Mus musculus Aldh4a1, Delta-1-pyrroline-5-carboxylate dehydrogenase, mitochondrial (entries 1 to 235 of 470)

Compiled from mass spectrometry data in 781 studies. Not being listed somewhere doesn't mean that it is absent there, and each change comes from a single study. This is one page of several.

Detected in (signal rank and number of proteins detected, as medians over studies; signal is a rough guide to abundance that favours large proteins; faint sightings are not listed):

  kidney tubules; no. 14 of 6100 (2 studies, 9 to 20)
  kidney; no. 92 of 4600 (29 studies, middle half 66 to 130)
  hepatocytes; no. 94 of 3900 (5 studies, 32 to 350)
  liver; no. 120 of 4300 (99 studies, middle half 84 to 150)
  kidney (Mus musculus with Mouse kidney parvovirus); no. 89 of 2100 (1 study)
  type II pneumocytes; no. 80 of 1600 (1 study)
  kidney cortex; no. 92 of 1700 (2 studies, 69 to 110)
  forebrain; no. 290 of 7600 (1 study)
  muscle; no. 220 of 3500 (3 studies, 200 to 370)
  primary hepatocytes; no. 260 of 4900 (2 studies, 230 to 300)
  late 2-cell embryo; no. 270 of 5200 (2 studies, 260 to 280)
  left ventricle; no. 260 of 4600 (7 studies, 88 to 560)
  tendon; no. 240 of 3600 (1 study)
  late 1-cell embryo; no. 300 of 5200 (2 studies)
  brown adipose tissue; no. 260 of 3800 (12 studies, middle half 200 to 300)
  muscle-tendon junction; no. 250 of 3400 (1 study)
  MII oocytes; no. 310 of 5200 (3 studies, 310 to 760)
  cortical thymic epithelial cells; no. 240 of 2900 (1 study)
  trachea; no. 160 of 1300 (1 study)
  quadriceps muscle; no. 260 of 3100 (3 studies, 140 to 500)
  heart; no. 280 of 3400 (37 studies, middle half 230 to 380)
  circle of Willis; no. 310 of 4000 (1 study)
  right ventricle; no. 340 of 4800 (4 studies, 180 to 510)
  adipose tissue; no. 400 of 6500 (1 study)
  rectus femoris muscle; no. 260 of 2700 (1 study)
  left atrium; no. 370 of 5300 (2 studies, 300 to 440)
  glomerulus; no. 340 of 4200 (5 studies, 210 to 970)
  diaphragm; no. 410 of 6100 (1 study)
  heart left ventricle; no. 260 of 2500 (8 studies, middle half 160 to 300)
  CGR8 cells; no. 410 of 6000 (1 study)
  triceps brachii muscle; no. 240 of 2000 (1 study)
  gonadal adipose tissue; no. 450 of 6400 (1 study)
  right atrium; no. 430 of 5500 (2 studies, 330 to 530)
  subcutaneous white adipose tissue; no. 460 of 6100 (3 studies, 450 to 840)
  kidney abscess (Mus musculus with Staphylococcus aureus); no. 270 of 2100 (1 study)
  alveolar type 2 cells; no. 380 of 3700 (1 study)
  extensor digitorum longus muscle; no. 370 of 3400 (2 studies, 250 to 480)
  soleus muscle; no. 380 of 3500 (8 studies, middle half 270 to 480)
  heart infarct border zone; no. 350 of 2900 (1 study)
  brain endothelial cells; no. 400 of 3700 (6 studies, 230 to 600)
  kidney glomerulus; no. 610 of 8800 (1 study)
  EpH4 cells; no. 290 of 1800 (1 study)
  cardiomyocytes; no. 280 of 1600 (4 studies, 220 to 340)
  lung tumor; no. 530 of 5500 (1 study)
  stomach; no. 630 of 7700 (3 studies, 570 to 1500)
  skeletal muscle; no. 400 of 3000 (16 studies, middle half 300 to 520)
  epididymal white adipose tissue; no. 510 of 4800 (5 studies, 280 to 1100)
  sperm; no. 490 of 4200 (3 studies, 410 to 1100)
  reprogrammed hepatocytes; no. 480 of 3800 (1 study)
  morula; no. 380 of 2400 (4 studies, 260 to 1300)
  cortical astrocytes; no. 630 of 6500 (1 study)
  8-cell embryo; no. 350 of 1900 (4 studies, 260 to 730)
  4-cell embryo; no. 330 of 1700 (4 studies, 270 to 710)
  thoracic aorta; no. 540 of 4400 (2 studies, 340 to 740)
  abscess interface (Mus musculus with Staphylococcus aureus); no. 400 of 2200 (1 study)
  gastric epithelial cells; no. 570 of 4400 (1 study)
  blastocyst; no. 560 of 4200 (5 studies, 380 to 930)
  gastrocnemius muscle; no. 460 of 2700 (7 studies, 240 to 1400)
  subcutaneous adipose tissue; no. 710 of 6200 (2 studies, 530 to 900)
  astrocytes; no. 750 of 6800 (2 studies, 260 to 1200)
  mesangial cells; no. 540 of 3500 (1 study)
  submandibular gland; no. 580 of 3900 (1 study)
  tibialis anterior muscle; no. 420 of 1900 (4 studies, 320 to 680)
  back skin dermis; no. 420 of 1900 (1 study)
  colon epithelium (Mus musculus with Citrobacter rodentium); no. 770 of 6300 (1 study)
  spinal cord stem cell cultures; no. 720 of 4900 (1 study)
  pancreas; no. 860 of 7000 (3 studies, 800 to 1500)
  naive CD4+ T cells; no. 610 of 3500 (4 studies, 430 to 1400)
  intestine; no. 700 of 4500 (3 studies, 400 to 1400)
  cortical cultures; no. 690 of 4200 (1 study)
  flexor digitorum brevis muscle; no. 440 of 1700 (1 study)
  germinal vesicle oocytes; no. 670 of 3800 (2 studies, 510 to 830)
  midbrain; no. 780 of 5100 (1 study)
  large intestine; no. 950 of 7300 (1 study)
  thymus; no. 990 of 7900 (2 studies, 860 to 1100)
  lung; no. 800 of 5000 (21 studies, middle half 730 to 930)
  metaphase II oocytes; no. 460 of 1600 (1 study)
  CD4+ T cells; no. 970 of 7100 (7 studies, 570 to 3400)
  oocytes; no. 630 of 2800 (6 studies, 470 to 3600)
  sublingual gland; no. 740 of 3900 (1 study)
  gonadal white adipocytes; no. 1100 of 7600 (1 study)
  cortical cultures (Mus musculus with Human alphaherpesvirus 1); no. 790 of 4100 (1 study)
  cancer-associated fibroblasts; no. 920 of 5500 (1 study)
  1-cell embryo; no. 560 of 2000 (2 studies, 450 to 670)
  Y1 cells; no. 740 of 3400 (1 study)
  splenic red pulp macrophages; no. 1000 of 6400 (1 study)
  podocytes; no. 950 of 5500 (2 studies, 640 to 1300)
  visceral adipose tissue; no. 1000 of 6300 (2 studies, 970 to 1100)
  pancreatic islets; no. 980 of 5700 (6 studies, 660 to 1700)
  2-cell embryo; no. 560 of 1800 (2 studies, 430 to 680)
  dendritic cells; no. 310 of 560 (1 study)
  ear dermis; no. 580 of 2000 (1 study)
  middle cerebral artery; no. 440 of 1100 (1 study)
  mixed forebrain culture; no. 780 of 3300 (1 study)
  thalamus; no. 1300 of 8800 (1 study)
  full-grown oocytes; no. 800 of 3200 (2 studies, 730 to 860)
  bone marrow inflammatory monocytes; no. 1200 of 6700 (1 study)
  MH22a cells; no. 1100 of 6300 (1 study)
  T cells; no. 1100 of 6100 (3 studies, 560 to 4300)
  glomerular endothelial cells; no. 910 of 4000 (1 study)
  colon (Mus musculus with Citrobacter rodentium); no. 990 of 4700 (1 study)
  oocytes and preimplantation embryos; no. 740 of 2600 (1 study)
  skeletal muscle fibers; no. 590 of 1700 (2 studies, 180 to 990)
  microglia; no. 1100 of 6000 (9 studies, middle half 880 to 1800)
  back skin; no. 890 of 3600 (1 study)
  renal proximal tubule cells; no. 670 of 2000 (1 study)
  colon epithelial cells; no. 1200 of 5800 (4 studies, 670 to 1300)
  cortico-hippocampal neurons; no. 960 of 3800 (1 study)
  naive CD8+ T cells; no. 1100 of 4700 (2 studies, 1000 to 1100)
  marginal zone B cells; no. 1100 of 4900 (1 study)
  splenic marginal zone B cells; no. 1100 of 4900 (1 study)
  small mesenteric artery; no. 530 of 1100 (1 study)
  hypothalamus; no. 1100 of 5000 (8 studies, middle half 1100 to 1500)
  spinal cord; no. 940 of 3300 (5 studies, 630 to 2000)
  3T3-L1 adipocytes; no. 780 of 2200 (1 study)
  blood basophils; no. 1000 of 3700 (1 study)
  skin fibroblasts; no. 1200 of 5400 (1 study)
  liver sinusoidal endothelial cells; no. 1400 of 6500 (1 study)
  pluripotent stem cells; no. 1400 of 7000 (1 study)
  hippocampal neurons; no. 1400 of 7300 (2 studies, 1200 to 1700)
  paw skin; no. 1400 of 6900 (2 studies, 1400 to 1500)
  aorta; no. 920 of 2800 (6 studies, 510 to 1800)
  intestinal epithelial cells; no. 1500 of 7300 (1 study)
  peritoneal mast cells; no. 1200 of 4700 (1 study)
  lung neutrophils; no. 1100 of 4000 (2 studies, 870 to 1400)
  pulmonary artery smooth muscle cells; no. 840 of 2200 (1 study)
  gonadal white adipose tissue; no. 580 of 1000 (1 study)
  pancreatic epithelial cells; no. 1300 of 5400 (1 study)
  fibroblasts; no. 1600 of 7900 (1 study)
  frontal cortex; no. 1300 of 5400 (2 studies, 1100 to 1600)
  distal colon; no. 1400 of 6000 (1 study)
  osteoclasts; no. 1100 of 3400 (1 study)
  spleen; no. 1600 of 7800 (8 studies, middle half 1400 to 2100)
  femur; no. 1400 of 6200 (1 study)
  striatum; no. 1400 of 5700 (7 studies, 930 to 2400)
  pelvis; no. 1400 of 6100 (1 study)
  sciatic nerve; no. 1500 of 6400 (5 studies, 560 to 1700)
  cortical neurons; no. 1400 of 5800 (6 studies, 1200 to 1900)
  forearm bone; no. 1500 of 6400 (1 study)
  aortic arch; no. 830 of 1900 (2 studies, 670 to 980)
  cerebellum; no. 1300 of 4500 (10 studies, middle half 1000 to 1600)
  mast cells; no. 1500 of 6600 (1 study)
  jejunum; no. 1400 of 5400 (3 studies, 520 to 2000)
  prefrontal cortex; no. 1500 of 5600 (4 studies, 660 to 1900)
  lymph node fibroblastic reticular cells; no. 1000 of 2800 (1 study)
  calvaria; no. 1300 of 4600 (1 study)
  superior mesenteric artery; no. 980 of 2400 (1 study)
  urine; no. 890 of 2000 (1 study)
  mini-oocytes; no. 1500 of 6000 (1 study)
  Purkinje cells; no. 1000 of 2600 (1 study)
  cortical neurons (Mus musculus with West Nile virus); no. 1400 of 4800 (1 study)
  spinal cord neural stem cells; no. 1500 of 5400 (1 study)
  glomeruli; no. 2000 of 9700 (1 study)
  Hoxb8-FL cells; no. 1000 of 2600 (1 study)
  testis; no. 1500 of 5200 (9 studies, middle half 1200 to 1900)
  liver endothelial cells; no. 1300 of 4100 (1 study)
  olfactory bulb; no. 1200 of 3600 (3 studies, 610 to 1300)
  dorsal root ganglion; no. 1800 of 7900 (3 studies, 1500 to 2300)
  primary neurons; no. 2000 of 9200 (1 study)
  brain; no. 1400 of 4700 (42 studies, middle half 1200 to 1700)
  bone marrow; no. 1400 of 4400 (4 studies, 1200 to 2300)
  spermatocytes; no. 1800 of 7000 (1 study)
  orthotopic ovarian tumor; no. 640 of 930 (1 study)
  B cells; no. 1600 of 6000 (3 studies, 740 to 2000)
  liver-recruited macrophages; no. 1500 of 4600 (1 study)
  Hoxb8-derived neutrophils; no. 1300 of 3900 (1 study)
  cardiac outflow tract; no. 1700 of 6200 (1 study)
  ovary; no. 1800 of 6900 (2 studies, 770 to 2800)
  colon enterocytes; no. 850 of 1500 (1 study)
  skin; no. 1100 of 2600 (3 studies, 820 to 1600)
  cortex; no. 1400 of 4200 (3 studies, 970 to 2000)
  preosteoclasts; no. 1700 of 5600 (1 study)
  proximal colon; no. 1700 of 5900 (1 study)
  prostate; no. 1200 of 3100 (2 studies, 1200 to 1300)
  cecum; no. 1500 of 4200 (1 study)
  ventral tegmental area; no. 1300 of 3200 (1 study)
  lineage-negative bone marrow cells; no. 1400 of 4000 (1 study)
  fetal liver HSPCs; no. 1400 of 3800 (1 study)
  spleen B cells; no. 1800 of 5900 (2 studies, 1600 to 1900)
  bone marrow-derived dendritic cells (Mus musculus with Murine coronavirus); no. 1200 of 2600 (1 study)
  lymph node T cells; no. 1900 of 7000 (1 study)
  B16 cells; no. 1700 of 5600 (1 study)
  gastruloids; no. 1700 of 5000 (1 study)
  Hoxb8-derived macrophages; no. 1700 of 5100 (2 studies, 980 to 2400)
  bone marrow-derived dendritic cells; no. 1200 of 2600 (1 study)
  nucleus accumbens; no. 1000 of 1900 (3 studies, 940 to 1300)
  IMG microglial cells; no. 2100 of 7700 (2 studies, 1900 to 2300)
  forebrain excitatory neurons; no. 1600 of 4700 (1 study)
  forepaw; no. 1400 of 3500 (1 study)
  hippocampus; no. 1600 of 4300 (41 studies, middle half 1300 to 2000)
  mammary xenograft tumor (Homo sapiens with Mus musculus); no. 2200 of 8100 (1 study)
  suprachiasmatic nucleus; no. 950 of 1500 (1 study)
  embryo; no. 1800 of 5400 (2 studies, 390 to 3200)
  tail tendon; no. 1200 of 2300 (1 study)
  leukemia stem cells; no. 1900 of 6100 (2 studies, 900 to 2900)
  hematopoietic progenitor cells; no. 2000 of 6600 (1 study)
  tenocytes; no. 2000 of 6200 (1 study)
  dentate gyrus; no. 1600 of 3800 (2 studies, 1400 to 1700)
  activated CD4+ T cells; no. 1700 of 4600 (2 studies, 1200 to 2300)
  intestinal crypts; no. 1600 of 4100 (1 study)
  cerebral microvessels; no. 1200 of 2300 (1 study)
  AML12 cells; no. 1700 of 4100 (3 studies, 1400 to 2400)
  embryonic stem cells; no. 1800 of 5000 (23 studies, middle half 1600 to 2100)
  bone marrow monocytes; no. 1700 of 4100 (1 study)
  retinal progenitor cells; no. 1800 of 4700 (1 study)
  small intestine; no. 2000 of 6000 (2 studies, 2000 to 2100)
  cerebral cortex; no. 1800 of 4500 (15 studies, middle half 1400 to 1900)
  AML cells; no. 2000 of 5600 (1 study)
  aortic root; no. 1300 of 2400 (1 study)
  immortalized macrophages; no. 1900 of 4900 (1 study)
  embryonic fibroblasts; no. 2200 of 6400 (20 studies, middle half 1600 to 3300)
  cerebrospinal fluid; no. 1200 of 1800 (1 study)
  Th17 cells; no. 2100 of 6000 (1 study)
  colon; no. 1600 of 3400 (11 studies, middle half 1200 to 2100)
  peritoneal exudate cells; no. 1900 of 4700 (1 study)
  embryonic cerebral cortex; no. 2200 of 6200 (2 studies, 2100 to 2300)
  colon absorptive progenitor cells; no. 1100 of 1600 (1 study)
  blood progenitor cells; no. 2500 of 8300 (1 study)
  spinal cord macrophages; no. 2500 of 8400 (1 study)
  alveolar macrophages; no. 1800 of 4000 (1 study)
  colon crypt stem cells; no. 1100 of 1600 (1 study)
  J774A.1 cells; no. 2200 of 5900 (1 study)
  neural stem cells; no. 1700 of 3700 (4 studies, 490 to 4900)
  NSC-34 cells; no. 2300 of 6300 (1 study)
  lung fibroblasts; no. 2400 of 7100 (1 study)
  neuroblastoma tumor; no. 2600 of 8200 (2 studies, 1700 to 3600)
  N9 microglia; no. 2300 of 6300 (1 study)
  retina; no. 2000 of 4500 (9 studies, middle half 1600 to 2100)
  lens; no. 1600 of 3100 (2 studies, 1500 to 1800)
  neural retina; no. 2300 of 6200 (2 studies)
  small intestine epithelium; no. 1900 of 4200 (2 studies, 1700 to 2100)
  B16-F10 cells; no. 2500 of 7400 (1 study)
  LM3 cells; no. 2300 of 5800 (1 study)
  spermatogonia; no. 2300 of 5900 (2 studies, 2100 to 2500)
  embryo head; no. 2600 of 7400 (1 study)